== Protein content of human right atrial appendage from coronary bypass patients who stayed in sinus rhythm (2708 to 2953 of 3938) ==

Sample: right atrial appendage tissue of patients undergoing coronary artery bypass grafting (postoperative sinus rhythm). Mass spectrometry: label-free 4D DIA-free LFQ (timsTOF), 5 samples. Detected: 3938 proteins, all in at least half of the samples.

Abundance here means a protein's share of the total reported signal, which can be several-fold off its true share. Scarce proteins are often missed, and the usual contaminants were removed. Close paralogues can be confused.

2708. VPS26B [Q4G0F5]	24 ppm
2709. NUDT9 [Q9BW91]	24 ppm
2710. ERO1A [Q96HE7]	24 ppm
2711. CHCHD2/CHCHD2P9 [Q9Y6H1]	24 ppm
2712. MYO18B [Q8IUG5]	24 ppm
2713. RBBP7 [Q16576]	24 ppm
2714. PMVK [Q15126]	24 ppm, found in 4 of 5
2715. IFI16 [Q16666]	24 ppm
2716. VWA8 [A3KMH1]	24 ppm
2717. FBLIM1 [Q8WUP2]	24 ppm
2718. EIF2AK2 [P19525]	24 ppm
2719. UBE2O [Q9C0C9]	24 ppm
2720. SLC33A1 [O00400]	24 ppm, found in 4 of 5
2721. CCS [O14618]	24 ppm, found in 4 of 5
2722. DPY19L1 [Q2PZI1]	24 ppm
2723. APLP2 [Q06481]	24 ppm
2724. RAB3A [P20336]	24 ppm, found in 4 of 5
2725. OXA1L [Q15070]	24 ppm
2726. PREPL [Q4J6C6]	23 ppm
2727. MSRB3 [Q8IXL7]	23 ppm
2728. KIF1A [Q12756]	23 ppm
2729. HNMT [P50135]	23 ppm
2730. NCKIPSD [Q9NZQ3]	23 ppm
2731. NT5C3A [Q9H0P0]	23 ppm
2732. F11R [Q9Y624]	23 ppm
2733. GNG10 [P50151]	23 ppm, found in 4 of 5
2734. YARS1 [P54577]	23 ppm
2735. GNS [P15586]	23 ppm
2736. PPP1R3A [Q16821]	23 ppm
2737. SEPTIN5 [Q99719]	23 ppm
2738. VPS4B [O75351]	23 ppm
2739. THYN1 [Q9P016]	23 ppm
2740. CORO1B [Q9BR76]	23 ppm
2741. ACY1 [Q03154]	23 ppm
2742. SORT1 [Q99523]	23 ppm
2743. CADM3 [Q8N126]	23 ppm, found in 4 of 5
2744. PEPD [P12955]	23 ppm
2745. MRPL39 [Q9NYK5]	23 ppm
2746. PODN [Q7Z5L7]	23 ppm
2747. SEC62 [Q99442]	23 ppm
2748. RPL37A [P61513]	23 ppm
2749. ZFR [Q96KR1]	23 ppm
2750. SNCG [O76070]	23 ppm
2751. PSMD10 [O75832]	23 ppm
2752. STXBP1 [P61764]	23 ppm
2753. YES1 [P07947]	23 ppm
2754. CHCHD6 [Q9BRQ6]	23 ppm
2755. CPN2 [P22792]	23 ppm
2756. TMEM263 [Q8WUH6]	23 ppm
2757. MOCS2 [O96007]	23 ppm
2758. TRIP12 [Q14669]	23 ppm
2759. ABR [Q12979]	23 ppm
2760. SDF2L1 [Q9HCN8]	23 ppm
2761. RANGAP1 [P46060]	23 ppm, found in 4 of 5
2762. TIMM29 [Q9BSF4]	23 ppm
2763. CHMP6 [Q96FZ7]	23 ppm, found in 4 of 5
2764. GMPPA [Q96IJ6]	23 ppm
2765. TRAPPC4 [Q9Y296]	23 ppm
2766. CARS2 [Q9HA77]	23 ppm
2767. PBDC1 [Q9BVG4]	23 ppm
2768. MRPL58 [Q14197]	23 ppm
2769. IGLV3-25 [P01717]	23 ppm, found in 3 of 5
2770. PCID2 [Q5JVF3]	23 ppm
2771. NOS3 [P29474]	23 ppm, found in 4 of 5
2772. BUB3 [O43684]	22 ppm
2773. EGFL7 [Q9UHF1]	22 ppm
2774. CELF2 [O95319]	22 ppm
2775. DCTN6 [O00399]	22 ppm
2776. MBLAC2 [Q68D91]	22 ppm
2777. WASHC5 [Q12768]	22 ppm
2778. AS3MT [Q9HBK9]	22 ppm
2779. TBC1D24 [Q9ULP9]	22 ppm
2780. TAOK3 [Q9H2K8]	22 ppm, found in 4 of 5
2781. SNRPA [P09012]	22 ppm
2782. PFAS [O15067]	22 ppm
2783. COTL1 [Q14019]	22 ppm, found in 4 of 5
2784. YAP1 [P46937]	22 ppm, found in 4 of 5
2785. NUP160 [Q12769]	22 ppm
2786. PRKAA1 [Q13131]	22 ppm
2787. PPP1R3G [B7ZBB8]	22 ppm
2788. HCLS1 [P14317]	22 ppm
2789. TBC1D4 [O60343]	22 ppm
2790. TACC2 [O95359]	22 ppm
2791. GPHN [Q9NQX3]	22 ppm
2792. NDUFAF1 [Q9Y375]	22 ppm
2793. ITPA [Q9BY32]	22 ppm, found in 4 of 5
2794. DCAF6 [Q58WW2]	22 ppm
2795. SERPINA7 [P05543]	22 ppm
2796. FAM114A1 [Q8IWE2]	22 ppm
2797. RAB3GAP2 [Q9H2M9]	22 ppm
2798. GAPVD1 [Q14C86]	22 ppm
2799. AHCYL1/AHCYL2 [O43865]	22 ppm
2800. SLC2A1 [P11166]	22 ppm
2801. TMEM126B [Q8IUX1]	22 ppm
2802. BABAM2 [Q9NXR7]	22 ppm
2803. HNRNPLL [Q8WVV9]	22 ppm
2804. PCOLCE2 [Q9UKZ9]	22 ppm
2805. PSIP1 [O75475]	22 ppm
2806. MAP2K1 [Q02750]	22 ppm
2807. GCN1 [Q92616]	22 ppm
2808. SRSF4 [Q08170]	22 ppm
2809. PLEKHA2 [Q9HB19]	22 ppm, found in 4 of 5
2810. CAPN5 [O15484]	22 ppm
2811. MSMO1 [Q15800]	22 ppm
2812. PTPN23 [Q9H3S7]	22 ppm
2813. DRG2 [P55039]	22 ppm
2814. NTN4 [Q9HB63]	22 ppm
2815. DYNC1I1 [O14576]	22 ppm
2816. MAMDC2 [Q7Z304]	22 ppm, found in 4 of 5
2817. PPME1 [Q9Y570]	22 ppm
2818. CUL1 [Q13616]	22 ppm
2819. PPFIBP1 [Q86W92]	22 ppm
2820. LTF [P02788]	22 ppm
2821. PHLDB1 [Q86UU1]	22 ppm
2822. TMEM106B [Q9NUM4]	22 ppm
2823. SNCA [P37840]	22 ppm
2824. COX15 [Q7KZN9]	22 ppm
2825. NHERF1 [O14745]	22 ppm, found in 4 of 5
2826. COBL [O75128]	22 ppm
2827. CCDC90B [Q9GZT6]	22 ppm
2828. MRPS21 [P82921]	22 ppm, found in 3 of 5
2829. VPS35L [Q7Z3J2]	21 ppm
2830. DENND10/DENND10P1 [Q8TCE6]	21 ppm
2831. EPB41 [P11171]	21 ppm
2832. ATP6V1C1 [P21283]	21 ppm
2833. NUDCD3 [Q8IVD9]	21 ppm
2834. SYNC [Q9H7C4]	21 ppm
2835. HSPA12B [Q96MM6]	21 ppm
2836. GAS7 [O60861]	21 ppm
2837. SDHAF2 [Q9NX18]	21 ppm
2838. TAP2 [Q03519]	21 ppm
2839. MRI1 [Q9BV20]	21 ppm
2840. AKT1 [P31749]	21 ppm
2841. HERC4 [Q5GLZ8]	21 ppm
2842. RPL36AL/RPL36A [Q969Q0]	21 ppm, found in 4 of 5
2843. HTRA1 [Q92743]	21 ppm
2844. UGDH [O60701]	21 ppm
2845. TP53BP1 [Q12888]	21 ppm
2846. NASP [P49321]	21 ppm
2847. TRA2A [Q13595]	21 ppm
2848. APOBEC3C [Q9NRW3]	21 ppm
2849. PIP4K2A [P48426]	21 ppm
2850. FRY [Q5TBA9]	21 ppm
2851. CDH5 [P33151]	21 ppm
2852. MRPL47 [Q9HD33]	21 ppm
2853. WDR13 [Q9H1Z4]	21 ppm
2854. GTPBP1 [O00178]	21 ppm
2855. RAD50 [Q92878]	21 ppm
2856. ECE1 [P42892]	21 ppm
2857. AGFG1 [P52594]	21 ppm
2858. OPTN [Q96CV9]	21 ppm
2859. IFIT3 [O14879]	21 ppm
2860. TNPO2 [O14787]	21 ppm
2861. PLSCR1 [O15162]	21 ppm, found in 4 of 5
2862. GPC6 [Q9Y625]	21 ppm
2863. EOGT [Q5NDL2]	21 ppm
2864. DCAF7 [P61962]	21 ppm
2865. MTOR [P42345]	21 ppm
2866. PDE2A [O00408]	21 ppm
2867. PPIL3 [Q9H2H8]	21 ppm
2868. MTUS2 [Q5JR59]	21 ppm
2869. CSPG4 [Q6UVK1]	21 ppm
2870. SMARCA2/SMARCA4 [P51531]	21 ppm
2871. PITHD1 [Q9GZP4]	21 ppm
2872. ATXN10 [Q9UBB4]	21 ppm
2873. SLC35A4 [L0R6Q1]	20 ppm
2874. UBA2 [Q9UBT2]	20 ppm
2875. PXDNL [A1KZ92]	20 ppm
2876. WASF2 [Q9Y6W5]	20 ppm
2877. TAPBPL [Q9BX59]	20 ppm
2878. SYVN1 [Q86TM6]	20 ppm
2879. SRR [Q9GZT4]	20 ppm, found in 4 of 5
2880. VPS37A [Q8NEZ2]	20 ppm
2881. GAS6 [Q14393]	20 ppm
2882. HSPBP1 [Q9NZL4]	20 ppm
2883. SIGMAR1 [Q99720]	20 ppm
2884. TUBG1/TUBG2 [P23258]	20 ppm
2885. BRK1 [Q8WUW1]	20 ppm
2886. ABCB6 [Q9NP58]	20 ppm, found in 4 of 5
2887. ITM2B [Q9Y287]	20 ppm
2888. MRPL41 [Q8IXM3]	20 ppm
2889. PIGT [Q969N2]	20 ppm
2890. WDR5 [P61964]	20 ppm
2891. GRSF1 [Q12849]	20 ppm
2892. EMC8 [O43402]	20 ppm
2893. SNX12 [Q9UMY4]	20 ppm, found in 3 of 5
2894. ATL2 [Q8NHH9]	20 ppm, found in 4 of 5
2895. GOLGB1 [Q14789]	20 ppm
2896. COMMD10 [Q9Y6G5]	20 ppm
2897. GTF2I [P78347]	20 ppm
2898. GNAI1 [P63096]	20 ppm, found in 4 of 5
2899. DOCK7 [Q96N67]	20 ppm
2900. SRRT [Q9BXP5]	20 ppm
2901. PPP6R3 [Q5H9R7]	20 ppm
2902. LYRM4 [Q9HD34]	20 ppm
2903. MRPL53 [Q96EL3]	20 ppm
2904. MTR [Q99707]	20 ppm
2905. SCAMP4 [Q969E2]	20 ppm
2906. PTK2 [Q05397]	20 ppm
2907. INHBE [P58166]	20 ppm
2908. HCFC1 [P51610]	20 ppm
2909. SRP72 [O76094]	20 ppm
2910. STAT6 [P42226]	20 ppm
2911. TRAPPC3 [O43617]	20 ppm
2912. MAPK9 [P45984]	20 ppm
2913. TBL1XR1 [Q9BZK7]	20 ppm
2914. LIMS4/LIMS3 [P0CW20]	20 ppm
2915. TMX2 [Q9Y320]	20 ppm
2916. PLCD1 [P51178]	20 ppm
2917. RAB9B [Q9NP90]	20 ppm
2918. EIF2B1 [Q14232]	20 ppm, found in 4 of 5
2919. FAM114A2 [Q9NRY5]	20 ppm
2920. CYFIP2 [Q96F07]	20 ppm
2921. LPCAT2 [Q7L5N7]	20 ppm
2922. EIF6 [P56537]	20 ppm, found in 4 of 5
2923. RFTN1 [Q14699]	20 ppm
2924. ADAMTSL1 [Q8N6G6]	20 ppm, found in 4 of 5
2925. VPS37B [Q9H9H4]	20 ppm, found in 3 of 5
2926. H1-10 [Q92522]	20 ppm, found in 4 of 5
2927. YTHDF2 [Q9Y5A9]	20 ppm
2928. PDIA5 [Q14554]	20 ppm
2929. INF2 [Q27J81]	20 ppm
2930. PCYT2 [Q99447]	20 ppm
2931. ARSA [P15289]	20 ppm
2932. SMU1 [Q2TAY7]	20 ppm
2933. C11orf68 [Q9H3H3]	19 ppm
2934. FGF12 [P61328]	19 ppm
2935. GNPDA2 [Q8TDQ7]	19 ppm
2936. OSGEP [Q9NPF4]	19 ppm
2937. UQCC4 [Q4G0I0]	19 ppm
2938. GPT [P24298]	19 ppm
2939. IMPACT [Q9P2X3]	19 ppm
2940. ATP6AP1 [Q15904]	19 ppm, found in 4 of 5
2941. ZC3HAV1 [Q7Z2W4]	19 ppm
2942. PLSCR4 [Q9NRQ2]	19 ppm, found in 4 of 5
2943. RAE1 [P78406]	19 ppm
2944. INPP5A [Q14642]	19 ppm
2945. AFDN [P55196]	19 ppm
2946. SCARA5 [Q6ZMJ2]	19 ppm
2947. AKAP13 [Q12802]	19 ppm
2948. IL17D [Q8TAD2]	19 ppm, found in 4 of 5
2949. CTSH [P09668]	19 ppm
2950. HM13 [Q8TCT9]	19 ppm, found in 4 of 5
2951. RAB23 [Q9ULC3]	19 ppm
2952. ERLIN1 [O75477]	19 ppm
2953. OGT [O15294]	19 ppm